Title: Sorting nexin-17 (SNX17), Homo sapiens [Q15036] (entries 1 to 220 of 661)

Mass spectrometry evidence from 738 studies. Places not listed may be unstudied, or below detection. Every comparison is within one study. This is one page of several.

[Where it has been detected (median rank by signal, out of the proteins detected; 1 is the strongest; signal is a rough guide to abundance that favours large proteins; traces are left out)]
* NP/inner annulus fibrosus | #310 of 990 (1 study)
* QH cells | #800 of 3500 (1 study)
* right atrial appendage | #870 of 3900 (1 study)
* MFM223 and MDA-MB-231 cells | #1200 of 6900 (1 study)
* osteoblasts | #1200 of 7100 (1 study)
* soleus muscle | #1100 of 5800 (1 study)
* cholangiocytes | #1300 of 7500 (1 study)
* LM2 cells | #1300 of 7400 (1 study)
* IMR-90 cells | #1300 of 7500 (1 study)
* hepatic stellate cells | #1300 of 6400 (1 study)
* iPSC-derived retinal pigment epithelium | #1500 of 7600 (1 study)
* kidney tubules | #1200 of 5000 (1 study)
* NB1 cells | #1600 of 8300 (2 studies, 1500 to 1700)
* vertebra bone marrow | #1300 of 5400 (1 study)
* intermediate monocytes | #1200 of 4100 (1 study)
* lens | #590 of 980 (1 study)
* Tig120 fibroblasts | #1100 of 3500 (1 study)
* MRC-5 cells | #1500 of 5900 (1 study)
* kidney | #1200 of 3900 (5 studies, 760 to 1900)
* foreskin fibroblasts | #1600 of 7200 (1 study)
* kidney tubulointerstitium | #1600 of 6800 (1 study)
* SaOS-2 cells | #1700 of 7000 (1 study)
* Flp-In 293 cells | #1800 of 7700 (1 study)
* HEK293A cells | #1400 of 4400 (1 study)
* bone marrow mesenchymal stem cells | #1800 of 7100 (1 study)
* MRC-5 cells (Homo sapiens with Simian adenovirus Y25 with Severe acute respiratory syndrome coronavirus 2) | #1600 of 5900 (1 study)
* valve interstitial cells | #1900 of 7600 (1 study)
* cardiac fibroblasts | #1400 of 3900 (1 study)
* fibroblasts | #1700 of 6000 (4 studies, 1200 to 3200)
* MelJuSo cells | #1800 of 6700 (1 study)
* liver sinusoidal endothelial cells | #1900 of 6800 (1 study)
* fibroblasts (Homo sapiens with Murine respirovirus) | #1900 of 7300 (1 study)
* hCMEC/D3 cells | #1700 of 5500 (2 studies, 1700 to 1800)
* blood platelets | #1300 of 3200 (3 studies, 920 to 1600)
* lung microvascular endothelial cells | #1600 of 4600 (1 study)
* microglia | #2000 of 7200 (1 study)
* myotubes | #1500 of 3700 (2 studies, 530 to 2400)
* EA.hy926 cells | #2100 of 7900 (2 studies, 1900 to 2400)
* monocyte-derived macrophages | #1800 of 5700 (4 studies, 1500 to 2700)
* TIG-3 cells | #2000 of 6700 (1 study)
* intestine | #1200 of 2600 (1 study)
* mesenchymal stem cells | #1900 of 6300 (3 studies, 1200 to 3200)
* T cells | #1600 of 4200 (4 studies, 1000 to 1700)
* skull bone marrow | #1600 of 4300 (1 study)
* HFE145 cells | #1200 of 2400 (1 study)
* COR-L24 cells | #2300 of 8500 (1 study)
* pelvis bone marrow | #1800 of 5500 (1 study)
* MOLM-13 cells | #1900 of 5800 (3 studies, 1500 to 3900)
* temporal cortex | #1700 of 4800 (2 studies, 1700 to 1800)
* A549 cells (Homo sapiens with Influenza B virus) | #1800 of 5300 (1 study)
* MNT-1 cells | #1900 of 5800 (2 studies, 1300 to 2500)
* iPSC-derived macrophages | #1700 of 4500 (4 studies, 820 to 1800)
* iPSC-derived endothelial cells | #2100 of 6700 (1 study)
* LS174T cells | #2000 of 6000 (1 study)
* gingival fibroblasts (Homo sapiens with Human alphaherpesvirus 1) | #1900 of 5200 (1 study)
* white matter | #2200 of 6900 (1 study)
* platelets | #1600 of 3500 (4 studies, 1300 to 2000)
* HFFF-TERT fibroblasts (Homo sapiens with human cytomegalovirus) | #2300 of 7300 (1 study)
* glioblastoma cells | #2200 of 6800 (4 studies, 1700 to 4000)
* T24 cells | #2100 of 6100 (2 studies, 1300 to 2900)
* A549 cells (Homo sapiens with Simian adenovirus Y25 with Severe acute respiratory syndrome coronavirus 2) | #2200 of 6400 (1 study)
* hTERT RPE-1 cells | #2300 of 7100 (3 studies, 2300 to 2500)
* 1321N1 cells | #2900 of 11000 (1 study)
* dermal fibroblasts | #2100 of 5700 (9 studies, middle half 1700 to 2600)
* temporal artery | #1800 of 4200 (1 study)
* MV4-11 cells | #2300 of 6700 (5 studies, 1600 to 3400)
* skeletal muscle myotubes | #1600 of 3400 (2 studies, 1200 to 2100)
* 293T cells (Homo sapiens with Severe acute respiratory syndrome coronavirus 2) | #2400 of 7600 (1 study)
* skin | #2000 of 5000 (4 studies, 1600 to 3500)
* A2780 cells | #2400 of 7300 (3 studies, 2300 to 2600)
* TEX cells | #2300 of 6800 (1 study)
* LNCaP AI cells | #2300 of 6700 (1 study)
* lymphoma cell lines | #2700 of 9100 (1 study)
* leukemic stem/progenitor cells | #2500 of 7800 (1 study)
* OE33 cells | #1900 of 4600 (2 studies, 980 to 2900)
* 293T cells | #2500 of 7600 (1 study)
* Flp-In T-REx 293 cells | #2600 of 8300 (1 study)
* iPSC-derived microglia | #2400 of 6700 (2 studies, 2100 to 2600)
* MAST109 cells | #2700 of 8700 (1 study)
* cerebral organoids | #2500 of 7500 (3 studies, 1600 to 4900)
* kidney cortex | #2000 of 4600 (2 studies, 1800 to 2200)
* SK-MEL-2 cells | #2400 of 6600 (1 study)
* Ewing sarcoma cells | #2500 of 7300 (1 study)
* RD cells | #2600 of 7700 (2 studies, 2400 to 2800)
* HAP1 cells | #2500 of 7100 (9 studies, middle half 2300 to 2900)
* HFFF-TERT fibroblasts (Homo sapiens with Vaccinia virus) | #2500 of 6900 (2 studies, 2400 to 2500)
* neuroepithelial stem cells | #1700 of 3200 (1 study)
* Hs 578T cells | #2300 of 5600 (2 studies, 1600 to 2900)
* HFF-1 cells | #2200 of 5400 (3 studies, 2000 to 2200)
* lentoid bodies | #2800 of 8700 (1 study)
* monocytes | #1400 of 2300 (1 study)
* bone marrow mesenchymal stromal cells | #2100 of 4800 (2 studies, 1900 to 2300)
* lung adenocarcinoma cells | #2500 of 7100 (2 studies, 1400 to 3700)
* TT cells | #2700 of 8100 (1 study)
* differentiated neurons | #1700 of 3200 (1 study)
* IGROV1 cells | #2200 of 5200 (1 study)
* pancreatic islets | #2500 of 6900 (1 study)
* cancer-associated fibroblasts | #2500 of 6700 (2 studies, 2400 to 2600)
* HL-60 cells | #2300 of 5500 (4 studies, 1400 to 3600)
* ES-2 cells | #2100 of 4800 (1 study)
* dermal microvascular endothelial cells | #2500 of 6700 (2 studies, 2100 to 2800)
* perirhinal cortex | #2100 of 4900 (1 study)
* CaOV3 cells | #2200 of 5000 (1 study)
* DU145 cells | #2400 of 6200 (2 studies, 1900 to 2900)
* dental pulp stem cells | #2000 of 4400 (1 study)
* BJ-5ta cells | #2500 of 6400 (1 study)
* adrenal gland | #2600 of 6900 (2 studies, 2200 to 2900)
* brain microvascular endothelial cells | #2100 of 4900 (5 studies, 1600 to 2600)
* LX-2 cells | #2600 of 7300 (2 studies, 2400 to 2900)
* articular chondrocytes | #2600 of 7200 (1 study)
* CD8+ T cells | #1700 of 2900 (1 study)
* CD4+ T cells | #2700 of 7700 (2 studies, 1800 to 3600)
* meibomian gland carcinoma cells | #1900 of 3800 (1 study)
* KGN cells | #2000 of 4100 (3 studies, 2000 to 2700)
* HFFF-TERT fibroblasts | #2600 of 6900 (2 studies, 2500 to 2700)
* skin fibroblasts | #2000 of 4300 (8 studies, middle half 1500 to 2200)
* WM239A cells | #2700 of 7200 (1 study)
* giant cell tumor of bone cells | #2600 of 7000 (1 study)
* melanoma | #2700 of 7300 (3 studies, 1900 to 3600)
* colorectal adenoma | #2500 of 6300 (2 studies)
* synovial fibroblasts | #2400 of 6000 (1 study)
* ARPE-19 cells | #2900 of 8300 (1 study)
* macrophages | #2000 of 3900 (1 study)
* placenta barrier model | #2700 of 7000 (1 study)
* glioma stem cells | #2700 of 7000 (3 studies, 2300 to 3500)
* CD4+CCR6+ T cells | #2300 of 5000 (1 study)
* HEK293T cells | #2600 of 6700 (24 studies, middle half 2400 to 3100)
* osteosarcoma cells | #2700 of 7100 (1 study)
* SKOV3-IP1 cells | #2600 of 6300 (1 study)
* SK-OV-3 cells | #2200 of 4900 (2 studies, 1800 to 2700)
* U251 cells | #2600 of 6600 (2 studies, 2300 to 2900)
* peripheral blood mononuclear cells | #2500 of 6100 (4 studies, 2000 to 2700)
* spleen | #1800 of 3200 (1 study)
* retinal pigment epithelium | #2700 of 7100 (1 study)
* OV81.2 cells | #2800 of 7200 (1 study)
* NUGC-4 cells | #1600 of 2300 (1 study)
* low-grade serous ovarian cancer cells | #1900 of 3400 (1 study)
* PNT1A cells | #2400 of 5300 (1 study)
* occipital artery | #2100 of 4200 (1 study)
* SCC13 cells | #2200 of 4400 (1 study)
* SK-MEL-28 cells | #3400 of 11000 (1 study)
* synovial membrane | #2700 of 7000 (1 study)
* glioblastoma tumor | #1800 of 3100 (1 study)
* cytotrophoblast progenitor cells | #1800 of 2900 (1 study)
* prefrontal cortex | #3100 of 8500 (1 study)
* QBI-293 cells | #2800 of 7000 (1 study)
* CD8+ CAR-T cells | #2700 of 6400 (1 study)
* BT-549 cells | #2800 of 7000 (3 studies, 1500 to 3400)
* lung tumor | #2700 of 6600 (3 studies, 1900 to 4000)
* HUVEC | #2900 of 7500 (4 studies, 2000 to 3300)
* brain | #2500 of 5700 (2 studies, 2500 to 2600)
* iPSC-derived neurons | #2900 of 7500 (4 studies, 2700 to 3100)
* U2OS cells | #2700 of 6400 (15 studies, middle half 2600 to 3400)
* tonsil | #2400 of 5000 (1 study)
* A549 cells | #2800 of 6900 (21 studies, middle half 2400 to 3100)
* Caco-2 cells | #2400 of 5100 (2 studies, 1000 to 3800)
* T-ALL cells | #2300 of 4800 (2 studies, 670 to 4000)
* MCF10A cells | #2900 of 7300 (4 studies, 1500 to 3600)
* pericytes | #2800 of 6500 (1 study)
* coronary artery smooth muscle cells | #2100 of 3600 (2 studies, 1700 to 2400)
* iPSC-derived neural cells | #3100 of 8300 (1 study)
* BT-474 cells | #2600 of 5800 (4 studies, 1300 to 3500)
* aortic endothelial cells | #3200 of 8600 (1 study)
* trophectoderm stem cells | #1900 of 3000 (1 study)
* Jurkat cells | #2800 of 6700 (12 studies, middle half 2300 to 3300)
* LS1034 cells | #3100 of 7900 (1 study)
* pelvis | #2500 of 5400 (1 study)
* H226 cells | #1900 of 3100 (1 study)
* mobilized peripheral blood CD34+ cells | #3200 of 8300 (1 study)
* 92-1 cells | #1900 of 2900 (1 study)
* liver metastasis | #2900 of 7000 (1 study)
* brain endothelial cells | #3200 of 8500 (1 study)
* Caki-2 cells | #2000 of 3300 (1 study)
* cultured adipocytes | #2700 of 6000 (1 study)
* Huh7 cells (Homo sapiens with Severe acute respiratory syndrome coronavirus 2) | #3000 of 7600 (1 study)
* iPSC-derived astrocytes | #2900 of 6900 (2 studies, 1800 to 4000)
* MM.1S cells | #2700 of 5900 (7 studies, 1700 to 3800)
* iPSC-derived astrocytes (Homo sapiens with JC polyomavirus) | #3100 of 7600 (1 study)
* vertebra | #2700 of 5700 (1 study)
* granulosa cells | #2500 of 5200 (2 studies, 2500 to 2600)
* NCI-H929 cells | #3200 of 8500 (1 study)
* iPSC-derived midbrain dopaminergic neurons | #2900 of 6800 (2 studies, 2700 to 3100)
* pluripotent stem cells | #2700 of 5600 (1 study)
* cardiac endothelial cells | #3200 of 8400 (1 study)
* HMy2.C1R cells | #3100 of 7700 (1 study)
* pheochromocytoma cells | #2100 of 3600 (1 study)
* aortic valve | #2200 of 3800 (1 study)
* SUP-T1 cells | #2000 of 3100 (1 study)
* aortic smooth muscle cells | #2600 of 5300 (1 study)
* 1BR3-hTERT cells | #3000 of 7400 (1 study)
* SKM-1 cells | #2700 of 6000 (1 study)
* mammary epithelial and breast cancer cell lines | #2300 of 4300 (1 study)
* T-REx-293 cells | #3000 of 7100 (2 studies, 2400 to 3600)
* metastatic pancreatic ductal adenocarcinoma tumor | #3000 of 7000 (1 study)
* AC16 cells | #2900 of 6500 (2 studies, 2800 to 2900)
* SW1990 cells | #3000 of 7000 (1 study)
* AML blasts | #2700 of 5800 (2 studies, 2200 to 3300)
* embryonic stem cells | #3200 of 8100 (4 studies, 2500 to 4600)
* skull | #2300 of 4200 (2 studies, 2000 to 2700)
* MCF-7 cells | #2900 of 6600 (15 studies, middle half 2200 to 3300)
* OPM-2 cells | #3200 of 8100 (1 study)
* CD8+ T cell clones | #1900 of 2800 (1 study)
* iPSC-derived cortical neurons | #2700 of 5500 (2 studies, 1400 to 3900)
* chronic lymphocytic leukemia cells | #2300 of 4000 (2 studies)
* CD4+ CAR-T cells | #2600 of 5100 (1 study)
* HPNE cells | #2500 of 4900 (1 study)
* OVSAHO cells | #2600 of 5000 (1 study)
* cultured breast cell line | #3000 of 6900 (1 study)
* NCI-H1568 cells | #3100 of 7200 (1 study)
* HCCLM3 cells | #2800 of 5800 (1 study)
* MDA-MB-231 cells | #2700 of 5700 (19 studies, middle half 2500 to 3400)
* AML cells | #2800 of 6000 (3 studies, 2500 to 3800)
* SW1463 cells | #3400 of 8600 (1 study)
* JHOC-5 cells | #3000 of 6900 (2 studies, 2300 to 3800)
* induced neurons | #3200 of 7600 (3 studies, 3000 to 3400)
* KM12C cells | #3000 of 6800 (1 study)
* pleura | #2700 of 5500 (1 study)
* colon goblet cells | #3000 of 6800 (1 study)
* U-87 MG cells | #3300 of 7900 (2 studies, 3200 to 3300)
* astrocytes | #2600 of 4800 (2 studies, 1700 to 3400)